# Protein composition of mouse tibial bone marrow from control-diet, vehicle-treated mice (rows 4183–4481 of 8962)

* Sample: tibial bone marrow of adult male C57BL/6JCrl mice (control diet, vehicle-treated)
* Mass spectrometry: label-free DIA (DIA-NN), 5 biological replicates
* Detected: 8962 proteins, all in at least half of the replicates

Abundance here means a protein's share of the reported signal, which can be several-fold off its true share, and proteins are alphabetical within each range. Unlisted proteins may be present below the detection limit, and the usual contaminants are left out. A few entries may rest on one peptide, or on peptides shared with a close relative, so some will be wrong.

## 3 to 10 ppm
{"gene": "Abcd2", "accession": "Q61285"}
{"gene": "Acsl3", "accession": "Q9CZW4"}
{"gene": "Actr1b", "accession": "Q8R5C5"}
{"gene": "Agpat1", "accession": "A0A0R4J263"}
{"gene": "Agtrap", "accession": "Q9WVK0"}
{"gene": "Ahsa2", "accession": "Q8N9S3"}
{"gene": "Akt1s1", "accession": "Q9D1F4"}
{"gene": "Ammecr1l", "accession": "Q8JZZ6"}
{"gene": "Anln", "accession": "Q8K298"}
{"gene": "Ap4b1", "accession": "Q9WV76"}
{"gene": "Arih1", "accession": "Q9Z1K5"}
{"gene": "Arl6ip4", "accession": "Q9JM93"}
{"gene": "Armc1", "accession": "Q9D7A8"}
{"gene": "Ascc3", "accession": "E9PZJ8"}
{"gene": "Ate1", "accession": "A0A1L1SQ41"}
{"gene": "Atp2b4", "accession": "Q6Q477"}
{"gene": "Atp6v0d2", "accession": "Q80SY3"}
{"gene": "Bacc1", "accession": "Q9DCT6"}
{"gene": "Bet1", "accession": "O35623"}
{"gene": "Bnip2", "accession": "O54940"}
{"gene": "Bpnt2", "accession": "Q80V26"}
{"gene": "Bptf", "accession": "E9Q6A7"}
{"gene": "C1galt1c1", "accession": "Q9JMG2"}
{"gene": "C8b", "accession": "Q8BH35"}
{"gene": "C9", "accession": "P06683"}
{"gene": "Cav1", "accession": "P49817"}
{"gene": "Cblb", "accession": "Q3TTA7"}
{"gene": "Ccnk", "accession": "O88874"}
{"gene": "Ccz1", "accession": "Q8C1Y8"}
{"gene": "Cd84", "accession": "Q18PI6"}
{"gene": "Cdc45", "accession": "Q9Z1X9"}
{"gene": "Cdh2", "accession": "P15116"}
{"gene": "Cdkn1b", "accession": "P46414"}
{"gene": "Cdkn2aip", "accession": "Q8BI72"}
{"gene": "Cenph", "accession": "Q9QYM8"}
{"gene": "Cenpq", "accession": "Q9CPQ5"}
{"gene": "Cep76", "accession": "Q0VEJ0"}
{"gene": "Ces1d", "accession": "Q8VCT4"}
{"gene": "Cetn2", "accession": "Q9R1K9"}
{"gene": "Ciao2b", "accession": "Q9D187"}
{"gene": "Cic", "accession": "Q924A2"}
{"gene": "Cnot8", "accession": "Q9D8X5"}
{"gene": "Cnpy3", "accession": "Q9DAU1"}
{"gene": "Col4a3", "accession": "Q9QZS0"}
{"gene": "Commd8", "accession": "Q9CZG3"}
{"gene": "Commd9", "accession": "Q8K2Q0"}
{"gene": "Coq7", "accession": "P97478"}
{"gene": "Cwc27", "accession": "Q3TKY6"}
{"gene": "Cxcr4", "accession": "P70658"}
{"gene": "Cyb5r4", "accession": "Q3TDX8"}
{"gene": "Cyria", "accession": "Q8BHZ0"}
{"gene": "Daglb", "accession": "Q91WC9"}
{"gene": "Dctpp1", "accession": "Q9QY93"}
{"gene": "Ddx41", "accession": "Q91VN6"}
{"gene": "Dennd1a", "accession": "Q8K382"}
{"gene": "Dhrs7b", "accession": "Q99J47"}
{"gene": "Dimt1", "accession": "Q9D0D4"}
{"gene": "Dnajb2", "accession": "Q9QYI5"}
{"gene": "Dnajb6", "accession": "O54946"}
{"gene": "Dnm1", "accession": "P39053"}
{"gene": "Dnttip1", "accession": "Q99LB0"}
{"gene": "Dock1", "accession": "Q8BUR4"}
{"gene": "Dock7", "accession": "Q8R1A4"}
{"gene": "Dtd2", "accession": "Q8BHA3"}
{"gene": "Dtx3l", "accession": "Q3UIR3"}
{"gene": "Eepd1", "accession": "Q3TGW2"}
{"gene": "Elf2", "accession": "Q9JHC9"}
{"gene": "Elp6", "accession": "Q8BK75"}
{"gene": "Emc4", "accession": "Q9CZX9"}
{"gene": "Emc6", "accession": "Q9CQW0"}
{"gene": "Emilin2", "accession": "Q8K482"}
{"gene": "Eng", "accession": "Q63961"}
{"gene": "Faim", "accession": "Q9WUD8"}
{"gene": "Fam114a1", "accession": "Q9D281"}
{"gene": "Fbp1", "accession": "Q9QXD6"}
{"gene": "Fcgr1", "accession": "P26151"}
{"gene": "Fkbp9", "accession": "Q9Z247"}
{"gene": "Flad1", "accession": "Q8R123"}
{"gene": "Fut8", "accession": "Q9WTS2"}
{"gene": "G6pc3", "accession": "Q6NSQ9"}
{"gene": "Gas7", "accession": "F6QB26"}
{"gene": "Gde1", "accession": "Q9JL56"}
{"gene": "Git1", "accession": "Q68FF6"}
{"gene": "Glmp", "accession": "Q9JHJ3"}
{"gene": "Gna11", "accession": "P21278"}
{"gene": "Gnl2", "accession": "Q99LH1"}
{"gene": "Gpkow", "accession": "Q56A08"}
{"gene": "Gps2", "accession": "Q921N8"}
{"gene": "Gsk3a", "accession": "Q2NL51"}
{"gene": "H2-DMb2", "accession": "Q31099"}
{"gene": "Helb", "accession": "Q6NVF4"}
{"gene": "Hira", "accession": "Q61666"}
{"gene": "Hmgn1", "accession": "P18608"}
{"gene": "Hypk", "accession": "Q9CR41"}
{"gene": "Ifi203", "accession": "O35368"}
{"gene": "Ighd", "accession": "A0A0A6YXD7"}
{"gene": "Igkv8-27", "accession": "A0A075B5N4"}
{"gene": "Ikbkg", "accession": "O88522"}
{"gene": "Ikzf3", "accession": "O08900"}
{"gene": "Ing4", "accession": "Q8C0D7"}
{"gene": "Inpp4a", "accession": "D3YUL8"}
{"gene": "Ints1", "accession": "Q6P4S8"}
{"gene": "Ints10", "accession": "Q8K2A7"}
{"gene": "Ints11", "accession": "Q9CWS4"}
{"gene": "Ints14", "accession": "Q8R3P6"}
{"gene": "Ints2", "accession": "Q80UK8"}
{"gene": "Ints3", "accession": "Q7TPD0"}
{"gene": "Ints5", "accession": "Q8CHT3"}
{"gene": "Irak3", "accession": "Q8K4B2"}
{"gene": "Isca1", "accession": "Q9D924"}
{"gene": "Itch", "accession": "Q8C863"}
{"gene": "Itih3", "accession": "Q61704"}
{"gene": "Itm2b", "accession": "O89051"}
{"gene": "Kank3", "accession": "Q9Z1P7"}
{"gene": "Kat7", "accession": "A0AA74KSS6"}
{"gene": "Kri1", "accession": "F6WIU1"}
{"gene": "Llph", "accession": "Q9D945"}
{"gene": "Lmf2", "accession": "Q8C3X8"}
{"gene": "Lpp", "accession": "Q8BFW7"}
{"gene": "Lsm14a", "accession": "Q8K2F8"}
{"gene": "Ltbp1", "accession": "Q8CG19"}
{"gene": "Ly86", "accession": "O88188"}
{"gene": "Macrod1", "accession": "Q922B1"}
{"gene": "Maoa", "accession": "Q64133"}
{"gene": "Mavs", "accession": "Q8VCF0"}
{"gene": "Mboat7", "accession": "Q8CHK3"}
{"gene": "Mccc1", "accession": "Q99MR8"}
{"gene": "Med1", "accession": "Q925J9"}
{"gene": "Mettl9", "accession": "Q9EPL4"}
{"gene": "Mindy1", "accession": "Q76LS9"}
{"gene": "Mix23", "accession": "Q8R3Q6"}
{"gene": "Mlkl", "accession": "Q9D2Y4"}
{"gene": "Mlst8", "accession": "Q9DCJ1"}
{"gene": "Mocs1", "accession": "Q5RKZ7"}
{"gene": "Mogat2", "accession": "Q80W94"}
{"gene": "Mon2", "accession": "B9EKJ3"}
{"gene": "Morf4l2", "accession": "Q9R0Q4"}
{"gene": "Mprip", "accession": "Q5SWZ5"}
{"gene": "Mre11", "accession": "Q61216"}
{"gene": "Mrfap1", "accession": "Q9CQL7"}
{"gene": "Mrpl13", "accession": "Q9D1P0"}
{"gene": "Mrpl14", "accession": "Q9D1I6"}
{"gene": "Mrpl19", "accession": "Q9D338"}
{"gene": "Mrpl22", "accession": "Q8BU88"}
{"gene": "Mrpl24", "accession": "Q9CQ06"}
{"gene": "Mrpl38", "accession": "Q8K2M0"}
{"gene": "Mrpl43", "accession": "Q5RL20"}
{"gene": "Mrpl9", "accession": "Q99N94"}
{"gene": "Mrps31", "accession": "Q61733"}
{"gene": "Mtmr6", "accession": "Q8VE11"}
{"gene": "Mylk2", "accession": "Q8VCR8"}
{"gene": "Myo1d", "accession": "Q5SYD0"}
{"gene": "Ncor1", "accession": "Q5RIM6"}
{"gene": "Nedd1", "accession": "P33215"}
{"gene": "Nepro", "accession": "Q8R2U2"}
{"gene": "Nhlrc3", "accession": "Q8CCH2"}
{"gene": "Nmnat3", "accession": "Q99JR6"}
{"gene": "Notch2", "accession": "O35516"}
{"gene": "Nrp2", "accession": "O35375"}
{"gene": "Nsl1", "accession": "E9QME3"}
{"gene": "Ntan1", "accession": "Q64311"}
{"gene": "Nudt12", "accession": "Q9DCN1"}
{"gene": "Nudt19", "accession": "P11930"}
{"gene": "Nufip2", "accession": "Q5F2E7"}
{"gene": "Nxt1", "accession": "Q9QZV9"}
{"gene": "Orc4", "accession": "O88708"}
{"gene": "Osbpl1a", "accession": "Q91XL9"}
{"gene": "Otud5", "accession": "Q3U2S4"}
{"gene": "Otulinl", "accession": "Q3TVP5"}
{"gene": "Oxa1l", "accession": "Q8BGA9"}
{"gene": "Oxsm", "accession": "Q9D404"}
{"gene": "Pacs2", "accession": "Q3V3Q7"}
{"gene": "Pam16", "accession": "Q9CQV1"}
{"gene": "Pank4", "accession": "Q80YV4"}
{"gene": "Papss2", "accession": "O88428"}
{"gene": "Pdk1", "accession": "Q8BFP9"}
{"gene": "Pdpr", "accession": "Q7TSQ8"}
{"gene": "Pdzd8", "accession": "B9EJ80"}
{"gene": "Pea15", "accession": "Q62048"}
{"gene": "Pelo", "accession": "Q80X73"}
{"gene": "Pex14", "accession": "Q9R0A0"}
{"gene": "Pex5", "accession": "O09012"}
{"gene": "Pheta2", "accession": "Q14B98"}
{"gene": "Phf23", "accession": "Q8BSN5"}
{"gene": "Pik3ap1", "accession": "Q9EQ32"}
{"gene": "Pik3c3", "accession": "Q6PF93"}
{"gene": "Plcb3", "accession": "P51432"}
{"gene": "Plod3", "accession": "Q9R0E1"}
{"gene": "Polb", "accession": "Q8K409"}
{"gene": "Postn", "accession": "Q62009"}
{"gene": "Pou2f1", "accession": "P25425"}
{"gene": "Ppp4r1", "accession": "E9PX53"}
{"gene": "Prkar2a", "accession": "A0A0A6YX73"}
{"gene": "Prmt3", "accession": "Q922H1"}
{"gene": "Prodh", "accession": "Q9WU79"}
{"gene": "Prpf18", "accession": "Q8BM39"}
{"gene": "Psme3ip1", "accession": "Q91WE2"}
{"gene": "Ptdss2", "accession": "Q9Z1X2"}
{"gene": "Pten", "accession": "A0A024QYR9"}
{"gene": "Ptpn9", "accession": "O35239"}
{"gene": "Pum1", "accession": "Q80U78"}
{"gene": "Q9CRC3", "accession": "Q9CRC3"}
{"gene": "Q9D937", "accession": "Q9D937"}
{"gene": "Rab11fip1", "accession": "E9Q8L9"}
{"gene": "Rab12", "accession": "P35283"}
{"gene": "Raf1", "accession": "Q99N57"}
{"gene": "Rai14", "accession": "Q9EP71"}
{"gene": "Ranbp9", "accession": "P69566"}
{"gene": "Rasa1", "accession": "E9PYG6"}
{"gene": "Rassf4", "accession": "Q8CB96"}
{"gene": "Rassf5", "accession": "Q5EBH1"}
{"gene": "Rbms1", "accession": "Q91W59"}
{"gene": "Rcn2", "accession": "Q8BP92"}
{"gene": "Rdh14", "accession": "Q9ERI6"}
{"gene": "Reps1", "accession": "O54916"}
{"gene": "Rhd", "accession": "Q8CF94"}
{"gene": "Rhoh", "accession": "Q9D3G9"}
{"gene": "Rif1", "accession": "Q6PR54"}
{"gene": "Riok1", "accession": "Q922Q2"}
{"gene": "Riok3", "accession": "Q9DBU3"}
{"gene": "Rnf113a2", "accession": "Q14B01"}
{"gene": "Rnf31", "accession": "Q924T7"}
{"gene": "Rps6ka2", "accession": "A0AAQ4VMY5"}
{"gene": "Rps6kb2", "accession": "Q9Z1M4"}
{"gene": "Rrs1", "accession": "Q9CYH6"}
{"gene": "Rtn4ip1", "accession": "Q924D0"}
{"gene": "Rwdd4", "accession": "Q9CPR1"}
{"gene": "Sap130", "accession": "Q8BIH0"}
{"gene": "Sap30bp", "accession": "Q02614"}
{"gene": "Sbf1", "accession": "Q6ZPE2"}
{"gene": "Sbno1", "accession": "B2RRI2"}
{"gene": "Sdad1", "accession": "Q80UZ2"}
{"gene": "Seh1l", "accession": "Q8R2U0"}
{"gene": "Selenoh", "accession": "Q3UQA7"}
{"gene": "Senp1", "accession": "P59110"}
{"gene": "Sgsh", "accession": "Q9EQ08"}
{"gene": "Slc16a10", "accession": "Q3U9N9"}
{"gene": "Slc4a1ap", "accession": "E9PX68"}
{"gene": "Slc7a1", "accession": "Q09143"}
{"gene": "Snx15", "accession": "Q91WE1"}
{"gene": "Snx17", "accession": "Q8BVL3"}
{"gene": "Sorbs1", "accession": "A0A668KL65"}
{"gene": "Spg21", "accession": "Q9CQC8"}
{"gene": "Spin1", "accession": "Q61142"}
{"gene": "Spp1", "accession": "P10923"}
{"gene": "Spty2d1", "accession": "Q68FG3"}
{"gene": "Srfbp1", "accession": "Q9CZ91"}
{"gene": "Ssr2", "accession": "Q9CPW5"}
{"gene": "St3gal5", "accession": "O88829"}
{"gene": "Stam", "accession": "P70297"}
{"gene": "Stam2", "accession": "O88811"}
{"gene": "Stim2", "accession": "P83093"}
{"gene": "Sugp1", "accession": "Q8CH02"}
{"gene": "Svip", "accession": "Q3UZP4"}
{"gene": "Synm", "accession": "Q70IV5"}
{"gene": "Tax1bp1", "accession": "Q3UKC1"}
{"gene": "Tbc1d5", "accession": "Q80XQ2"}
{"gene": "Tbck", "accession": "Q8BM85"}
{"gene": "Tcap", "accession": "O70548"}
{"gene": "Thbs4", "accession": "Q9Z1T2"}
{"gene": "Timm10", "accession": "P62073"}
{"gene": "Timm22", "accession": "Q9CQ85"}
{"gene": "Tle3", "accession": "F8WIE2"}
{"gene": "Tmem168", "accession": "Q91VX9"}
{"gene": "Tmsb10", "accession": "Q6ZWY8"}
{"gene": "Tor1aip2", "accession": "Q8BYU6"}
{"gene": "Trappc11", "accession": "B2RXC1"}
{"gene": "Trappc8", "accession": "A0A286YCX6"}
{"gene": "Trdn", "accession": "E9Q9K5"}
{"gene": "Triobp", "accession": "Q99KW3"}
{"gene": "Trmt44", "accession": "Q9D2Q2"}
{"gene": "Trpv2", "accession": "Q9WTR1"}
{"gene": "Tspan14", "accession": "Q8QZY6"}
{"gene": "Tspan9", "accession": "Q8BJU2"}
{"gene": "Uap1", "accession": "Q91YN5"}
{"gene": "Ubac2", "accession": "Q8R1K1"}
{"gene": "Ubap2", "accession": "Q91VX2"}
{"gene": "Ubash3b", "accession": "Q8BGG7"}
{"gene": "Usp48", "accession": "Q3V0C5"}
{"gene": "Utp4", "accession": "Q8R2N2"}
{"gene": "Utp6", "accession": "Q8VCY6"}
{"gene": "Vangl2", "accession": "A0A991ELD2"}
{"gene": "Vkorc1", "accession": "Q9CRC0"}
{"gene": "Vma22", "accession": "Q8VE99"}
{"gene": "Vps33b", "accession": "P59016"}
{"gene": "Vps45", "accession": "P97390"}
{"gene": "Vps52", "accession": "Q8C754"}
{"gene": "Vps72", "accession": "Q62481"}
{"gene": "Wac", "accession": "Q924H7"}
{"gene": "Washc3", "accession": "Q9CR27"}
{"gene": "Wdr37", "accession": "Q8CBE3"}
{"gene": "Wdr75", "accession": "Q3U821"}
{"gene": "Wdr81", "accession": "Q5ND34"}
{"gene": "Yod1", "accession": "Q8CB27"}
{"gene": "Ypel5", "accession": "P62700"}
{"gene": "Zc3h14", "accession": "Q8BJ05"}
{"gene": "Zeb2", "accession": "Q9R0G7"}
{"gene": "Znf326", "accession": "O88291"}
{"gene": "Znf512", "accession": "Q69Z99"}